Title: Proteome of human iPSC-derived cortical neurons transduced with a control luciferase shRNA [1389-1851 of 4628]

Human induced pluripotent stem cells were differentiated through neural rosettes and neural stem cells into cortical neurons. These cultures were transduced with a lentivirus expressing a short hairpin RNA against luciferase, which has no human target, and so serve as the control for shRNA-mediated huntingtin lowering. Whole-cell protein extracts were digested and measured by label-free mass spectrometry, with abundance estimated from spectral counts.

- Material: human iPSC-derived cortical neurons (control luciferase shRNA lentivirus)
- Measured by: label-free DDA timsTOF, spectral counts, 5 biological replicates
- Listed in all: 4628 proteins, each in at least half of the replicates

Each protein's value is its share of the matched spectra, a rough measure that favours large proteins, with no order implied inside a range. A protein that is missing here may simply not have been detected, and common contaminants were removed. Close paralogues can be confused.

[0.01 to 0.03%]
ATP-binding cassette sub-family F member 1 (ABCF1) [Q8NE71]; Golgi resident protein GCP60 (ACBD3) [Q9H3P7]; Cytoplasmic aconitate hydratase (ACO1) [P21399]; Lysosomal acid phosphatase (ACP2) [P11117]; Long-chain-fatty-acid--CoA ligase 6 (ACSL6) [Q9UKU0]; Acetyl-coenzyme A synthetase, cytoplasmic (ACSS2) [Q9NR19]; Beta-actin-like protein 2 (ACTBL2) [Q562R1]; Actin-like protein 6B (ACTL6B) [O94805]; Actin-related protein 3B (ACTR3B) [Q9P1U1]; Gamma-adducin (ADD3) [Q9UEY8]; Activity-dependent neuroprotector homeobox protein (ADNP) [Q9H2P0]; ADP-ribosylhydrolase ARH3 (ADPRS) [Q9NX46]; Arf-GAP with GTPase, ANK repeat and PH domain-containing protein 3 (AGAP3) [Q96P47]; Arf-GAP domain and FG repeat-containing protein 1 (AGFG1) [P52594]; Cytosolic carboxypeptidase 1 (AGTPBP1) [Q9UPW5]; Axin interactor, dorsalization-associated protein (AIDA) [Q96BJ3]; RAC-alpha serine/threonine-protein kinase (AKT1) [P31749]; Delta-1-pyrroline-5-carboxylate synthase (ALDH18A1) [P54886]; Aldehyde dehydrogenase X, mitochondrial (ALDH1B1) [P30837]; Delta-1-pyrroline-5-carboxylate dehydrogenase, mitochondrial (ALDH4A1) [P30038]; Methylmalonate-semialdehyde/malonate-semialdehyde dehydrogenase [acylating], mitochondrial (ALDH6A1) [Q02252]; Dolichyl-phosphate beta-glucosyltransferase (ALG5) [Q9Y673]; Ankyrin repeat and MYND domain-containing protein 2 (ANKMY2) [Q8IV38]; Ankyrin repeat domain-containing protein 50 (ANKRD50) [Q9ULJ7]; AP-1 complex subunit sigma-1A (AP1S1) [P61966].
AP-3 complex subunit mu-1 (AP3M1) [Q9Y2T2]; AP-3 complex subunit mu-2 (AP3M2) [P53677]; Adenomatous polyposis coli protein (APC) [P25054]; Apolipoprotein E (APOE) [P02649]; ADP-ribosylation factor 6 (ARF6) [P62330]; ADP-ribosylation factor GTPase-activating protein 2 (ARFGAP2) [Q8N6H7]; Arginase-2, mitochondrial (ARG2) [P78540]; Rho guanine nucleotide exchange factor 11 (ARHGEF11) [O15085]; ADP-ribosylation factor-like protein 1 (ARL1) [P40616]; Armadillo repeat-containing X-linked protein 2 (ARMCX2) [Q7L311]; Armadillo-like helical domain-containing protein 3 (ARMH3) [Q5T2E6]; Actin-related protein 2/3 complex subunit 4 (ARPC4) [P59998]; Beta-arrestin-1 (ARRB1) [P49407]; Arf-GAP with SH3 domain, ANK repeat and PH domain-containing protein 1 (ASAP1) [Q9ULH1]; Arginyl-tRNA--protein transferase 1 (ATE1) [O95260]; Atlastin-2 (ATL2) [Q8NHH9]; ATP synthase peripheral stalk subunit b, mitochondrial (ATP5PB) [P24539]; Apoptosis regulator BAX (BAX) [Q07812]; Tyrosine-protein kinase BAZ1B (BAZ1B) [Q9UIG0]; Branched-chain-amino-acid aminotransferase, cytosolic (BCAT1) [P54687]; Branched-chain-amino-acid aminotransferase, mitochondrial (BCAT2) [O15382]; 2-oxoisovalerate dehydrogenase subunit alpha, mitochondrial (BCKDHA) [P12694]; Bcl-2-associated transcription factor 1 (BCLAF1) [Q9NYF8]; Neurotrophic factor BDNF precursor form (BDNF) [P23560]; Biliverdin reductase A (BLVRA) [P53004].
3'(2'),5'-bisphosphate nucleotidase 1 (BPNT1) [O95861]; Serine/threonine-protein kinase B-raf (BRAF) [P15056]; Transcription factor BTF3 homolog 4 (BTF3L4) [Q96K17]; Mitotic checkpoint protein BUB3 (BUB3) [O43684]; eIF5-mimic protein 1 (BZW2) [Q9Y6E2]; Calcium-binding protein 39 (CAB39) [Q9Y376]; Voltage-dependent L-type calcium channel subunit beta-3 (CACNB3) [P54284]; Multifunctional protein CAD (CAD) [P27708]; Calbindin (CALB1) [P05937]; Calcium/calmodulin-dependent protein kinase type IV (CAMK4) [Q16566]; Calmodulin-regulated spectrin-associated protein 3 (CAMSAP3) [Q9P1Y5]; Calpastatin (CAST) [P20810]; E3 ubiquitin-protein ligase CBL (CBL) [P22681]; Carbonyl reductase [NADPH] 1 (CBR1) [P16152]; Chromobox protein homolog 3 (CBX3) [Q13185]; Cell division cycle and apoptosis regulator protein 1 (CCAR1) [Q8IX12]; Coiled-coil domain-containing protein 124 (CCDC124) [Q96CT7]; PAT complex subunit CCDC47 (CCDC47) [Q96A33]; CD276 antigen (CD276) [Q5ZPR3]; Protein CDV3 homolog (CDV3) [Q9UKY7]; Cofilin-2 (CFL2) [Q9Y281]; Charged multivesicular body protein 2a (CHMP2A) [O43633]; Charged multivesicular body protein 6 (CHMP6) [Q96FZ7]; Beta-chimaerin (CHN2) [P52757]; Cysteine and histidine-rich domain-containing protein 1 (CHORDC1) [Q9UHD1].
Chloride intracellular channel protein 1 (CLIC1) [O00299]; Clavesin-2 (CLVS2) [Q5SYC1]; Contactin-associated protein 1 (CNTNAP1) [P78357]; Conserved oligomeric Golgi complex subunit 4 (COG4) [Q9H9E3]; COP9 signalosome complex subunit 3 (COPS3) [Q9UNS2]; COP9 signalosome complex subunit 5 (COPS5) [Q92905]; COP9 signalosome complex subunit 6 (COPS6) [Q7L5N1]; Coactosin-like protein (COTL1) [Q14019]; Carboxypeptidase D (CPD) [O75976]; Copine-1 (CPNE1) [Q99829]; Cleavage and polyadenylation specificity factor subunit 6 (CPSF6) [Q16630]; Cartilage acidic protein 1 (CRTAC1) [Q9NQ79]; Quinone oxidoreductase (CRYZ) [Q08257]; Tyrosine-protein kinase CSK (CSK) [P41240]; Casein kinase I isoform delta (CSNK1D) [P48730]; Ubiquitin carboxyl-terminal hydrolase CYLD (CYLD) [Q9NQC7]; Lanosterol 14-alpha demethylase (CYP51A1) [Q16850]; Cytohesin-2 (CYTH2) [Q99418]; DDB1- and CUL4-associated factor 7 (DCAF7) [P61962]; Dephospho-CoA kinase domain-containing protein (DCAKD) [Q8WVC6]; L-xylulose reductase (DCXR) [Q7Z4W1]; Probable ATP-dependent RNA helicase DDX23 (DDX23) [Q9BUQ8]; Probable ATP-dependent RNA helicase DDX46 (DDX46) [Q7L014]; D-glutamate cyclase, mitochondrial (DGLUCY) [Q7Z3D6]; Delta(24)-sterol reductase (DHCR24) [Q15392].
7-dehydrocholesterol reductase (DHCR7) [Q9UBM7]; Endoribonuclease Dicer (DICER1) [Q9UPY3]; GTP-binding protein Di-Ras1 (DIRAS1) [O95057]; Exosome complex exonuclease RRP44 (DIS3) [Q9Y2L1]; Disks large homolog 1 (DLG1) [Q12959]; DnaJ homolog subfamily C member 7 (DNAJC7) [Q99615]; DnaJ homolog subfamily C member 8 (DNAJC8) [O75937]; Dedicator of cytokinesis protein 11 (DOCK11) [Q5JSL3]; Inactive dipeptidyl peptidase 10 (DPP10) [Q8N608]; Dystrobrevin alpha (DTNA) [Q9Y4J8]; Elongation factor 1-delta (EEF1D) [P29692]; Elongation factor-like GTPase 1 (EFL1) [Q7Z2Z2]; Protein EFR3 homolog B (EFR3B) [Q9Y2G0]; Eukaryotic translation initiation factor 2A (EIF2A) [Q9BY44]; Translation initiation factor eIF2B subunit alpha (EIF2B1) [Q14232]; Translation initiation factor eIF2B subunit delta (EIF2B4) [Q9UI10]; Translation initiation factor eIF2B subunit epsilon (EIF2B5) [Q13144]; Eukaryotic translation initiation factor 3 subunit I (EIF3I) [Q13347]; Eukaryotic translation initiation factor 4E (EIF4E) [P06730]; Eukaryotic translation initiation factor 5 (EIF5) [P55010]; ELAV-like protein 2 (ELAVL2) [Q12926]; Engulfment and cell motility protein 2 (ELMO2) [Q96JJ3]; ER membrane protein complex subunit 2 (EMC2) [Q15006]; ER membrane protein complex subunit 3 (EMC3) [Q9P0I2]; Echinoderm microtubule-associated protein-like 1 (EML1) [O00423].
Protein enabled homolog (ENAH) [Q8N8S7]; Endoplasmic reticulum-Golgi intermediate compartment protein 1 (ERGIC1) [Q969X5]; S-formylglutathione hydrolase (ESD) [P10768]; Electron transfer flavoprotein-ubiquinone oxidoreductase, mitochondrial (ETFDH) [Q16134]; Ena/VASP-like protein (EVL) [Q9UI08]; Exocyst complex component 1 (EXOC1) [Q9NV70]; Exocyst complex component 5 (EXOC5) [O00471]; Fatty-acid amide hydrolase 1 (FAAH) [O00519]; Fatty acid-binding protein 5 (FABP5) [Q01469]; Acyl-CoA 6-desaturase (FADS2) [O95864]; Protein FAM171B (FAM171B) [Q6P995]; Flap endonuclease 1 (FEN1) [P39748]; Four and a half LIM domains protein 1 (FHL1) [Q13642]; Acidic fibroblast growth factor intracellular-binding protein (FIBP) [O43427]; Peptidyl-prolyl cis-trans isomerase FKBP2 (FKBP2) [P26885]; Peptidyl-prolyl cis-trans isomerase FKBP8 (FKBP8) [Q14318]; Formin-like protein 2 (FMNL2) [Q96PY5]; Fragile X messenger ribonucleoprotein 1 (FMR1) [Q06787]; Far upstream element-binding protein 1 (FUBP1) [Q96AE4]; Tyrosine-protein kinase Fyn (FYN) [P06241]; Gamma-aminobutyric acid receptor subunit beta-1 (GABRB1) [P18505]; Glutamate decarboxylase 1 (GAD1) [Q99259]; Cyclin-G-associated kinase (GAK) [O14976]; Polypeptide N-acetylgalactosaminyltransferase 2 (GALNT2) [Q10471]; Lysosomal acid glucosylceramidase (GBA1) [P04062].
Gem-associated protein 5 (GEMIN5) [Q8TEQ6]; Glutathione hydrolase 7 (GGT7) [Q9UJ14]; GRB10-interacting GYF protein 2 (GIGYF2) [Q6Y7W6]; Guanine nucleotide-binding protein subunit beta-4 (GNB4) [Q9HAV0]; Golgin subfamily A member 2 (GOLGA2) [Q08379]; Neuronal membrane glycoprotein M6-a (GPM6A) [P51674]; G-protein-signaling modulator 1 (GPSM1) [Q86YR5]; Phospholipid hydroperoxide glutathione peroxidase GPX4 (GPX4) [P36969]; Glyoxylate reductase/hydroxypyruvate reductase (GRHPR) [Q9UBQ7]; Glutamate receptor ionotropic, delta-1 (GRID1) [Q9ULK0]; G protein-coupled receptor kinase 5 (GRK5) [P34947]; Metabotropic glutamate receptor 5 (GRM5) [P41594]; Gasdermin-E (GSDME) [O60443]; Glycogen [starch] synthase, muscle (GYS1) [P13807]; Hydroxyacyl-coenzyme A dehydrogenase, mitochondrial (HADH) [Q16836]; Histidine--tRNA ligase, cytoplasmic (HARS1) [P12081]; Host cell factor 1 (HCFC1) [P51610]; Histone deacetylase 2 (HDAC2) [Q92769]; Hepatoma-derived growth factor (HDGF) [P51858]; Haloacid dehalogenase-like hydrolase domain-containing protein 2 (HDHD2) [Q9H0R4]; Probable E3 ubiquitin-protein ligase HERC4 (HERC4) [Q5GLZ8]; Signal peptide peptidase (HM13) [Q8TCT9]; High mobility group protein B3 (HMGB3) [O15347]; Homer protein homolog 1 (HOMER1) [Q86YM7]; Hippocalcin-like protein 4 (HPCAL4) [Q9UM19].
Heat shock 70 kDa protein 13 (HSPA13) [P48723]; Huntingtin (HTT) [P42858]; Islet cell autoantigen 1-like protein (ICA1L) [Q8NDH6]; Isocitrate dehydrogenase [NAD] subunit alpha, mitochondrial (IDH3A) [P50213]; Isopentenyl-diphosphate Delta-isomerase 1 (IDI1) [Q13907]; Immunoglobulin superfamily member 1 (IGSF1) [Q8N6C5]; Protein Red (IK) [Q13123]; Inositol polyphosphate 1-phosphatase (INPP1) [P49441]; Immunity-related GTPase family Q protein (IRGQ) [Q8WZA9]; Isochorismatase domain-containing protein 1 (ISOC1) [Q96CN7]; Isovaleryl-CoA dehydrogenase, mitochondrial (IVD) [P26440]; Katanin p60 ATPase-containing subunit A-like 1 (KATNAL1) [Q9BW62]; Katanin p80 WD40 repeat-containing subunit B1 (KATNB1) [Q9BVA0]; Far upstream element-binding protein 2 (KHSRP) [Q92945]; UPF0606 protein KIAA1549 (KIAA1549) [Q9HCM3]; Kinesin-associated protein 3 (KIFAP3) [Q92845]; Importin subunit alpha-1 (KPNA2) [P52292]; Laminin subunit beta-1 (LAMB1) [P07942]; Cytosol aminopeptidase (LAP3) [P28838]; Leucine--tRNA ligase, mitochondrial (LARS2) [Q15031]; Delta(14)-sterol reductase LBR (LBR) [Q14739]; Leucine-rich repeat and immunoglobulin-like domain-containing nogo receptor-interacting protein 1 (LINGO1) [Q96FE5]; Lethal(2) giant larvae protein homolog 1 (LLGL1) [Q15334]; Lysophosphatidylcholine acyltransferase 1 (LPCAT1) [Q8NF37]; Leucine-rich repeat and calponin homology domain-containing protein 2 (LRCH2) [Q5VUJ6].
Alpha-2-macroglobulin receptor-associated protein (LRPAP1) [P30533]; Leucine-rich repeat-containing protein 59 (LRRC59) [Q96AG4]; Leucine-rich repeat flightless-interacting protein 1 (LRRFIP1) [Q32MZ4]; Leucine-rich repeat flightless-interacting protein 2 (LRRFIP2) [Q9Y608]; U6 snRNA-associated Sm-like protein LSm1 (LSM1) [O15116]; Luc7-like protein 3 (LUC7L3) [O95232]; Dual specificity mitogen-activated protein kinase kinase 6 (MAP2K6) [P52564]; Mitogen-activated protein kinase kinase kinase kinase 4 (MAP4K4) [O95819]; Mitogen-activated protein kinase kinase kinase kinase 5 (MAP4K5) [Q9Y4K4]; Mitogen-activated protein kinase 10 (MAPK10) [P53779]; Mitogen-activated protein kinase 3 (MAPK3) [P27361]; Methylcrotonoyl-CoA carboxylase beta chain, mitochondrial (MCCC2) [Q9HCC0]; Guanine nucleotide exchange factor DBS (MCF2L) [O15068]; MTOR-associated protein MEAK7 (MEAK7) [Q6P9B6]; LRP chaperone MESD (MESD) [Q14696]; Methionine aminopeptidase 2 (METAP2) [P50579]; Malectin (MLEC) [Q14165]; MOB-like protein phocein (MOB4) [Q9Y3A3]; Mannosyl-oligosaccharide glucosidase (MOGS) [Q13724]; Large ribosomal subunit protein uL22m (MRPL22) [Q9NWU5]; Small ribosomal subunit protein mS31 (MRPS31) [Q92665]; DNA mismatch repair protein Msh6 (MSH6) [P52701]; Cytochrome c oxidase subunit 1 (MT-CO1) [P00395]; S-methyl-5'-thioadenosine phosphorylase (MTAP) [Q13126]; Methylenetetrahydrofolate reductase (NADPH) (MTHFR) [P42898].
Phosphatidylinositol-3-phosphate phosphatase MTMR1 (MTMR1) [Q13613]; MYG1 exonuclease (MYG1) [Q9HB07]; Unconventional myosin-Ib (MYO1B) [O43795]; N-alpha-acetyltransferase 35, NatC auxiliary subunit (NAA35) [Q5VZE5]; NAC-alpha domain-containing protein 1 (NACAD) [O15069]; NAD kinase 2, mitochondrial (NADK2) [Q4G0N4]; NEDD8-activating enzyme E1 regulatory subunit (NAE1) [Q13564]; Alpha-soluble NSF attachment protein (NAPA) [P54920]; Asparaginyl-tRNA synthetase (NARS2) [Q96I59]; Neuron navigator 3 (NAV3) [Q8IVL0]; ATP-dependent (S)-NAD(P)H-hydrate dehydratase (NAXD) [Q8IW45]; BOS complex subunit NCLN (NCLN) [Q969V3]; Protein NDRG3 (NDRG3) [Q9UGV2]; Protein NDRG4 (NDRG4) [Q9ULP0]; NADH dehydrogenase [ubiquinone] 1 alpha subcomplex subunit 10, mitochondrial (NDUFA10) [O95299]; NADH dehydrogenase [ubiquinone] 1 beta subcomplex subunit 10 (NDUFB10) [O96000]; Adaptin ear-binding coat-associated protein 1 (NECAP1) [Q8NC96]; Nectin-1 (NECTIN1) [Q15223]; NHL repeat-containing protein 2 (NHLRC2) [Q8NBF2]; NIF3-like protein 1 (NIF3L1) [Q9GZT8]; Protein NipSnap homolog 2 (NIPSNAP2) [O75323]; Neuroligin-2 (NLGN2) [Q8NFZ4]; Neuroligin-3 (NLGN3) [Q9NZ94]; Neuroligin-4, X-linked (NLGN4X) [Q8N0W4]; Nardilysin (NRDC) [O43847].
Neurexin-3 (NRXN3) [Q9Y4C0]; NSFL1 cofactor p47 (NSFL1C) [Q9UNZ2]; Neurotrimin (NTM) [Q9P121]; NudC domain-containing protein 1 (NUDCD1) [Q96RS6]; Nuclear pore complex protein Nup107 (NUP107) [P57740]; Nuclear pore complex protein Nup133 (NUP133) [Q8WUM0]; Nuclear pore complex protein Nup214 (NUP214) [P35658]; Nucleoredoxin (NXN) [Q6DKJ4]; Protein O-GlcNAcase (OGA) [O60502]; 2-oxoglutarate dehydrogenase-like, mitochondrial (OGDHL) [Q9ULD0]; Oxidation resistance protein 1 (OXR1) [Q8N573]; Phosphofurin acidic cluster sorting protein 2 (PACS2) [Q86VP3]; Protein kinase C and casein kinase substrate in neurons protein 1 (PACSIN1) [Q9BY11]; Platelet-activating factor acetylhydrolase IB subunit alpha1 (PAFAH1B3) [Q15102]; Protocadherin-7 (PCDH7) [O60245]; Protocadherin gamma-B6 (PCDHGB6) [Q9Y5F9]; 28 kDa heat- and acid-stable phosphoprotein (PDAP1) [Q13442]; cAMP and cAMP-inhibited cGMP 3',5'-cyclic phosphodiesterase 10A (PDE10A) [Q9Y233]; 2',5'-phosphodiesterase 12 (PDE12) [Q6L8Q7]; Myomegalin (PDE4DIP) [Q5VU43]; Pyruvate dehydrogenase protein X component, mitochondrial (PDHX) [O00330]; 3-phosphoinositide-dependent protein kinase 1 (PDPK1) [O15530]; Pyruvate dehydrogenase phosphatase regulatory subunit, mitochondrial (PDPR) [Q8NCN5]; Phosphoribosylformylglycinamidine synthase (PFAS) [O15067]; Phosphopentomutase (PGM2) [Q96G03].
Membrane-associated progesterone receptor component 1 (PGRMC1) [O00264]; Phosphatidylinositol 4-phosphate 5-kinase type-1 gamma (PIP5K1C) [O60331]; Membrane-associated phosphatidylinositol transfer protein 2 (PITPNM2) [Q9BZ72]; 1-phosphatidylinositol 4,5-bisphosphate phosphodiesterase beta-3 (PLCB3) [Q01970]; 1-phosphatidylinositol 4,5-bisphosphate phosphodiesterase beta-4 (PLCB4) [Q15147]; Mitochondrial-processing peptidase subunit alpha (PMPCA) [Q10713]; Phosphomevalonate kinase (PMVK) [Q15126]; Polyribonucleotide nucleotidyltransferase 1, mitochondrial (PNPT1) [Q8TCS8]; Pogo transposable element with ZNF domain (POGZ) [Q7Z3K3]; Liprin-alpha-1 (PPFIA1) [Q13136]; Peptidyl-prolyl cis-trans isomerase-like 4 (PPIL4) [Q8WUA2]; Serine/threonine-protein phosphatase PP1-beta catalytic subunit (PPP1CB) [P62140]; Phostensin (PPP1R18) [Q6NYC8]; Serine/threonine-protein phosphatase 6 catalytic subunit (PPP6C) [O00743]; Thioredoxin-dependent peroxide reductase, mitochondrial (PRDX3) [P30048]; Peroxiredoxin-4 (PRDX4) [Q13162]; Pre-mRNA-processing factor 19 (PRPF19) [Q9UMS4]; Ribose-phosphate pyrophosphokinase 1 (PRPS1) [P60891]; Proline-rich protein 36 (PRR36) [Q9H6K5]; PH and SEC7 domain-containing protein 2 (PSD2) [Q9BQI7]; Proteasome subunit beta type-7 (PSMB7) [Q99436]; Proteasome activator complex subunit 2 (PSME2) [Q9UL46]; Proteasome activator complex subunit 4 (PSME4) [Q14997]; Prostaglandin reductase 1 (PTGR1) [Q14914]; Protein tyrosine phosphatase type IVA 1 (PTP4A1) [Q93096].
Serine/threonine-protein phosphatase 2A activator (PTPA) [Q15257]; Tyrosine-protein phosphatase non-receptor type 1 (PTPN1) [P18031]; Receptor-type tyrosine-protein phosphatase O (PTPRO) [Q16827]; Pumilio homolog 1 (PUM1) [Q14671]; Pyrroline-5-carboxylate reductase 1, mitochondrial (PYCR1) [P32322]; Ras-related protein Rab-24 (RAB24) [Q969Q5]; Ras-related protein Rab-33A (RAB33A) [Q14088]; Ras-related protein Rab-5B (RAB5B) [P61020]; Ras-related protein Rab-9B (RAB9B) [Q9NP90]; Rab GTPase-binding effector protein 1 (RABEP1) [Q15276]; Geranylgeranyl transferase type-2 subunit alpha (RABGGTA) [Q92696]; Rab-like protein 6 (RABL6) [Q3YEC7]; mRNA export factor RAE1 (RAE1) [P78406]; Ras-related protein Ral-A (RALA) [P11233]; Ral GTPase-activating protein subunit alpha-1 (RALGAPA1) [Q6GYQ0]; Ral GTPase-activating protein subunit beta (RALGAPB) [Q86X10]; Rap1 GTPase-activating protein 2 (RAP1GAP2) [Q684P5]; Ras-related protein Rap-2a (RAP2A) [P10114]; Rap guanine nucleotide exchange factor 4 (RAPGEF4) [Q8WZA2]; Histone-binding protein RBBP4 (RBBP4) [Q09028]; RNA-binding protein 10 (RBM10) [P98175]; RNA-binding protein 25 (RBM25) [P49756]; RNA-binding protein 26 (RBM26) [Q5T8P6]; RNA-binding protein 4 (RBM4) [Q9BWF3]; Retinol-binding protein 1 (RBP1) [P09455].
Receptor expression-enhancing protein 1 (REEP1) [Q9H902]; Regulator of G-protein signaling 7 (RGS7) [P49802]; GTP-binding protein Rheb (RHEB) [Q15382]; Rho-related GTP-binding protein RhoB (RHOB) [P62745]; Rho-related GTP-binding protein RhoC (RHOC) [P08134]; Required for meiotic nuclear division protein 1 homolog (RMND1) [Q9NWS8]; E3 ubiquitin-protein ligase BRE1A (RNF20) [Q5VTR2]; RNA polymerase II-associated protein 3 (RPAP3) [Q9H6T3]; Large ribosomal subunit protein eL21 (RPL21) [P46778]; Large ribosomal subunit protein uL14 (RPL23) [P62829]; Large ribosomal subunit protein eL27 (RPL27) [P61353]; Large ribosomal subunit protein eL6 (RPL6) [Q02878]; Small ribosomal subunit protein eS10 (RPS10) [P46783]; Small ribosomal subunit protein uS15 (RPS13) [P62277]; Small ribosomal subunit protein uS11 (RPS14) [P62263]; Small ribosomal subunit protein uS8 (RPS15A) [P62244]; Small ribosomal subunit protein uS13 (RPS18) [P62269]; Small ribosomal subunit protein eS19 (RPS19) [P39019]; Small ribosomal subunit protein uS10 (RPS20) [P60866]; Small ribosomal subunit protein eS6 (RPS6) [P62753]; Small ribosomal subunit protein eS7 (RPS7) [P62081]; Regulatory-associated protein of mTOR (RPTOR) [Q8N122]; Ras-related GTP-binding protein A (RRAGA) [Q7L523]; Ras-related GTP-binding protein C (RRAGC) [Q9HB90]; Ras-related protein R-Ras2 (RRAS2) [P62070].
RUN and FYVE domain-containing protein 1 (RUFY1) [Q96T51]; RUN domain-containing protein 3A (RUNDC3A) [Q59EK9]; Ribosome maturation protein SBDS (SBDS) [Q9Y3A5]; Saccharopine dehydrogenase-like oxidoreductase (SCCPDH) [Q8NBX0]; N-terminal kinase-like protein (SCYL1) [Q96KG9]; Syndecan-3 (SDC3) [O75056]; Signal peptidase complex catalytic subunit SEC11A (SEC11A) [P67812]; SEC23-interacting protein (SEC23IP) [Q9Y6Y8]; Semaphorin-4D (SEMA4D) [Q92854]; SEC14 domain and spectrin repeat-containing protein 1 (SESTD1) [Q86VW0]; Seizure 6-like protein 2 (SEZ6L2) [Q6UXD5]; SH3-containing GRB2-like protein 3-interacting protein 1 (SGIP1) [Q9BQI5]; Sphingosine-1-phosphate lyase 1 (SGPL1) [O95470]; SH3 domain-containing kinase-binding protein 1 (SH3KBP1) [Q96B97]; Superkiller complex protein 3 (SKIC3) [Q6PGP7]; Solute carrier family 12 member 2 (SLC12A2) [P55011]; Solute carrier family 12 member 6 (SLC12A6) [Q9UHW9]; Monocarboxylate transporter 1 (SLC16A1) [P53985]; ADP/ATP translocase 3 (SLC25A6) [P12236]; Proton myo-inositol cotransporter (SLC2A13) [Q96QE2]; Vesicular inhibitory amino acid transporter (SLC32A1) [Q9H598]; Stromal membrane-associated protein 1 (SMAP1) [Q8IYB5]; SWI/SNF-related matrix-associated actin-dependent regulator of chromatin subfamily D member 3 (SMARCD3) [Q6STE5]; Guanine nucleotide exchange protein SMCR8 (SMCR8) [Q8TEV9]; WD40 repeat-containing protein SMU1 (SMU1) [Q2TAY7].
Histone-lysine N-methyltransferase SMYD3 (SMYD3) [Q9H7B4]; Syntaphilin (SNPH) [O15079]; U1 small nuclear ribonucleoprotein A (SNRPA) [P09012]; Small nuclear ribonucleoprotein-associated proteins B and B' (SNRPB) [P14678]; Small nuclear ribonucleoprotein Sm D3 (SNRPD3) [P62318]; Sorting nexin-17 (SNX17) [Q15036]; Sorting nexin-27 (SNX27) [Q96L92]; Superoxide dismutase [Cu-Zn] (SOD1) [P00441]; Spindlin-1 (SPIN1) [Q9Y657]; Squalene monooxygenase (SQLE) [Q14534]; Serine racemase (SRR) [Q9GZT4]; Serine/arginine-rich splicing factor 2 (SRSF2) [Q01130]; Serine/arginine-rich splicing factor 5 (SRSF5) [Q13243]; FACT complex subunit SSRP1 (SSRP1) [Q08945]; Cohesin subunit SA-1 (STAG1) [Q8WVM7]; Double-stranded RNA-binding protein Staufen homolog 1 (STAU1) [O95793]; Serine/threonine-protein kinase 24 (STK24) [Q9Y6E0]; Spermatid perinuclear RNA-binding protein (STRBP) [Q96SI9]; Striatin (STRN) [O43815]; Striatin-4 (STRN4) [Q9NRL3]; Dolichyl-diphosphooligosaccharide--protein glycosyltransferase subunit STT3A (STT3A) [P46977]; Syntaxin-binding protein 3 (STXBP3) [O00186]; Syntaxin-binding protein 5 (STXBP5) [Q5T5C0]; Activated RNA polymerase II transcriptional coactivator p15 (SUB1) [P53999]; Transcription elongation factor SPT6 (SUPT6H) [Q7KZ85].
Surfeit locus protein 4 (SURF4) [O15260]; Synaptic vesicle 2-related protein (SVOP) [Q8N4V2]; Transforming acidic coiled-coil-containing protein 2 (TACC2) [O95359]; Transgelin-3 (TAGLN3) [Q9UI15]; Serine/threonine-protein kinase TBK1 (TBK1) [Q9UHD2]; Transcription elongation regulator 1 (TCERG1) [O14776]; Ribosome quality control complex subunit TCF25 (TCF25) [Q9BQ70]; Very-long-chain enoyl-CoA reductase (TECR) [Q9NZ01]; Protein THEM6 (THEM6) [Q8WUY1]; Threonine synthase-like 1 (THNSL1) [Q8IYQ7]; Nucleolysin TIAR (TIAL1) [Q01085]; Triokinase/FMN cyclase (TKFC) [Q3LXA3]; Transmembrane 9 superfamily member 3 (TM9SF3) [Q9HD45]; Transmembrane 9 superfamily member 4 (TM9SF4) [Q92544]; Transmembrane protein 163 (TMEM163) [Q8TC26]; Transmembrane protein 65 (TMEM65) [Q6PI78]; Sigma intracellular receptor 2 (TMEM97) [Q5BJF2]; Protein disulfide-isomerase TMX3 (TMX3) [Q96JJ7]; Mitochondrial import receptor subunit TOM40 homolog (TOMM40) [O96008]; Tumor protein p53-inducible protein 11 (TP53I11) [O14683]; Tropomyosin alpha-1 chain (TPM1) [P09493]; Tropomyosin alpha-3 chain (TPM3) [P06753]; Transformer-2 protein homolog beta (TRA2B) [P62995]; E3 ubiquitin-protein ligase TRIM36 (TRIM36) [Q9NQ86]; CCA tRNA nucleotidyltransferase 1, mitochondrial (TRNT1) [Q96Q11].
Tetraspanin-7 (TSPAN7) [P41732]; Tetratricopeptide repeat protein 5 (TTC5) [Q8N0Z6]; Twinfilin-2 (TWF2) [Q6IBS0]; Alpha-taxilin (TXLNA) [P40222]; Splicing factor U2AF 65 kDa subunit (U2AF2) [P26368]; U2 snRNP-associated SURP motif-containing protein (U2SURP) [O15042]; NEDD8-activating enzyme E1 catalytic subunit (UBA3) [Q8TBC4]; Ubiquitin-like modifier-activating enzyme 5 (UBA5) [Q9GZZ9]; NEDD8-conjugating enzyme Ubc12 (UBE2M) [P61081]; Ubiquitin conjugation factor E4 B (UBE4B) [O95155]; Ubiquitin domain-containing protein UBFD1 (UBFD1) [O14562]; Ubiquitin-like domain-containing CTD phosphatase 1 (UBLCP1) [Q8WVY7]; Vesicle-associated membrane protein-associated protein B/C (VAPB) [O95292]; Guanine nucleotide exchange factor VAV2 (VAV2) [P52735]; Prefoldin subunit 3 (VBP1) [P61758]; Deubiquitinating protein VCPIP1 (VCPIP1) [Q96JH7]; Vacuolar protein sorting-associated protein 18 homolog (VPS18) [Q9P253]; Vacuolar protein sorting-associated protein 29 (VPS29) [Q9UBQ0]; Vacuolar protein sorting-associated protein 33B (VPS33B) [Q9H267]; VPS35 endosomal protein-sorting factor-like (VPS35L) [Q7Z3J2]; Vacuolar protein sorting-associated protein 51 homolog (VPS51) [Q9UID3]; Vacuolar protein sorting-associated protein 52 homolog (VPS52) [Q8N1B4]; Vacuolar protein sorting-associated protein 53 homolog (VPS53) [Q5VIR6]; Vacuolar protein sorting-associated protein 8 homolog (VPS8) [Q8N3P4]; Visinin-like protein 1 (VSNL1) [P62760].
Actin-binding protein WASF1 (WASF1) [Q92558]; WASH complex subunit 4 (WASHC4) [Q2M389]; WD repeat and FYVE domain-containing protein 1 (WDFY1) [Q8IWB7]; WD repeat-containing protein 11 (WDR11) [Q9BZH6]; WD repeat-containing protein 13 (WDR13) [Q9H1Z4]; WD repeat-containing protein 41 (WDR41) [Q9HAD4]; Serine/threonine-protein kinase WNK3 (WNK3) [Q9BYP7]; ATPase WRNIP1 (WRNIP1) [Q96S55]; Exportin-5 (XPO5) [Q9HAV4]; 5'-3' exoribonuclease 2 (XRN2) [Q9H0D6]; Zinc finger RNA-binding protein (ZFR) [Q96KR1]; CAAX prenyl protease 1 homolog (ZMPSTE24) [O75844]; Centromere/kinetochore protein zw10 homolog (ZW10) [O43264].